**ZMO0613, Flagellar basal-body rod protein FlgC in Zymomonas mobilis**

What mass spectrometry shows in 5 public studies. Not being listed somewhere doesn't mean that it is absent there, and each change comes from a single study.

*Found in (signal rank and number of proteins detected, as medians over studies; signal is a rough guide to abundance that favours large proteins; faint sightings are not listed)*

cultured cells [no. 970 of 1500 (4 studies, 490 to 1000)]

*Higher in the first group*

oxygen exposure for 120 min vs anaerobic time zero [Zymomonas mobilis ZM4 cultures in minimal glucose medium]: 1.6x (n=3)
sucrose-adapted growth vs glucose growth [extracellular fraction (culture supernatant) of Zymomonas mobilis ZM4 expressing Caulobacter crescentus glycosyl hydrolase GH3]: 1.8x (n=3)
minimal vs rich medium, anaerobic, growth phase [Zymomonas mobilis ZM4 cells grown in minimal medium with glucose vs Zymomonas mobilis ZM4 cells grown in rich medium with glucose]: 1.9x (n=3)
0.3 M ethanol vs untreated minimal medium [Zymomonas mobilis ZM4 cultures grown anaerobically]: 1.8x (n=3)
0.6 M ethanol vs untreated minimal medium [Zymomonas mobilis ZM4 cultures grown anaerobically]: 1.5x (n=3)

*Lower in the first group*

cellobiose-adapted growth vs glucose growth [cell pellets of Zymomonas mobilis ZM4 expressing Caulobacter crescentus glycosyl hydrolase GH3]: 2.2x (n=3)
cellobiose-adapted growth vs glucose growth [extracellular fraction (culture supernatant) of Zymomonas mobilis ZM4 expressing Caulobacter crescentus glycosyl hydrolase GH3]: 2.4x (n=3)
ammonium-limited shift to N2 fixation (1 h) vs ammonium-replete control at 1 h [anaerobic minimal-medium cultures of Zymomonas mobilis ZM4 grown on glucose]: 1.6x (n=2)
100% hydrolysate vs minimal medium [Zymomonas mobilis ZM4 cultures grown anaerobically]: 2.6x (n=3)
0.15 M isobutanol vs untreated minimal medium [Zymomonas mobilis ZM4 cultures grown anaerobically]: 2x (n=4)